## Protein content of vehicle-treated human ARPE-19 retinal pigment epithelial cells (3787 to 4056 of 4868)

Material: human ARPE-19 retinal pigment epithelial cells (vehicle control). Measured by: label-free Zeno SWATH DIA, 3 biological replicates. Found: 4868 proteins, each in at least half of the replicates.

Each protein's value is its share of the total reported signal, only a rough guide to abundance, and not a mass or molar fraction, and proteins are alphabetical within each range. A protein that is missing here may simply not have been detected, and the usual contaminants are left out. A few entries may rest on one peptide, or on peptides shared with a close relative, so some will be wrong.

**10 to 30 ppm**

- AAGAB
- AAMP
- AARS2
- ABCD1
- ACOX3
- AGO2
- AKAP8
- AKAP9
- ALDH3B2
- ALDH5A1
- ALG3
- ANK1
- ANKRD17
- AP4S1
- APIP
- ARAP1
- ARB2A
- ARL6IP4
- ARL6IP6
- ASPSCR1
- ATF2
- ATM
- ATP2C1
- BAD
- BAIAP2L1
- BCAR1
- BIRC2
- BIRC6
- BMP1
- BNIP1
- BRD7
- C1GALT1
- CAPN7
- CASKIN2
- CC2D1B
- CCDC43
- CCDC9
- CDK11B
- CHMP7
- CHTOP
- CHUK
- CIP2A
- CMSS1
- CMTM6
- CMTR1
- CNNM3
- COA7
- COMMD8
- COQ9
- COX19
- CRADD
- CRELD1
- CRIPT
- CSNK1D
- CTH
- CTR9
- CUL7
- DAB2
- DAXX
- DCAF13
- DCTN6
- DDX20
- DDX28
- DIS3L2
- DLG5
- DNAJB14
- DPF2
- DPM3
- EARS2
- EHMT2
- EIF1AD
- ENOSF1
- EPB41
- EPHX2
- ERLEC1
- FADS1
- FAM91A1
- FCHO2
- FIBP
- FMNL2
- FNTB
- FRMD8
- G6PC3
- GABARAPL2
- GCC2
- GEMIN4
- GOSR1
- GTF3C4
- HINT3
- HMG20A
- HOOK2
- IFI35
- IMPDH1
- INTS12
- INTS13
- INTS3
- INTS5
- IPO11
- IRF2BP1
- IRF2BP2
- ITFG1
- ITGA2
- ITSN2
- JAK2
- JMJD6
- JUND
- KATNAL1
- KDELR3
- KGD4
- KIF20A
- KIFAP3
- LRRC20
- MACROD1
- MANBA
- MAPK10
- MARCKSL1
- MCCC1
- METTL1
- MIF4GD
- MIPEP
- MLST8
- MPDZ
- MPG
- MPHOSPH10
- MPP2
- MRPL33
- MRPL35
- MRPL40
- MRPL50
- MRPS26
- MSRB2
- MTA3
- MTARC2
- MTHFD2
- MXRA8
- MYO5B
- NBAS
- NCBP3
- NDST1
- NDUFA11
- NEK5
- NELFE
- NHSL3
- NOP9
- NOSIP
- NUDT2
- OARD1
- OR4K3
- OSBPL9
- OTUD6B
- OTULIN
- PALS1
- PEAK1
- PEX5
- PFKFB4
- PHAX
- PHLDA2
- PHRF1
- PIGK
- PIH1D1
- PIK3C2A
- PIK3R2
- PIP4K2A
- PLXNA1
- PLXNA2
- PMM1
- POGZ
- POLR1G
- POLR2I
- POMP
- PPFIBP2
- PPHLN1
- PPP1R10
- PPP1R2P1
- PRPF38A
- PRPF39
- PRSS23
- PSEN1
- PSMB10
- PSME4
- PSMG4
- PTBP3
- PTCD1
- PUDP
- PUS7
- PYCARD
- QSOX2
- RABL2B
- RABL3
- RBBP6
- RETREG3
- RFLNB
- RHOB
- RIDA
- RILPL1
- RIOX1
- RNF113A
- RNF14
- RPP38
- RTF2
- RWDD4
- SBF1
- SCARB1
- SEPTIN5
- SIAE
- SLC15A4
- SLC17A5
- SLC22A3
- SLC2A14
- SLC33A1
- SLC37A4
- SMAD3
- SMARCA2
- SMDT1
- SMG8
- SMTN
- SNX29
- SORBS1
- SPAG7
- SPG21
- SRGAP1
- SRGAP2
- SSBP3
- STK3
- STRIP1
- STX16
- STX3
- SYNRG
- TATDN1
- TFCP2
- TGFB1
- THOC6
- TLR9
- TMEM41B
- TMUB1
- TOR1B
- TRAF2
- TRAM2
- TRIM4
- TRIM65
- TRIP12
- TSC2
- TSC22D1
- TSPAN13
- TTC9C
- TUBGCP3
- TXN2
- TXNIP
- TYMS
- UCKL1
- UHRF2
- UPP1
- UQCC1
- USE1
- USP19
- UXT
- VIPAS39
- VPS13A
- WASHC2A
- WDR70
- WWC2
- WWP1
- XAB2
- XPO6
- YTHDF3
- ZC3H13
- ZCCHC8
- ZNF428
- ZNF512
- ZZEF1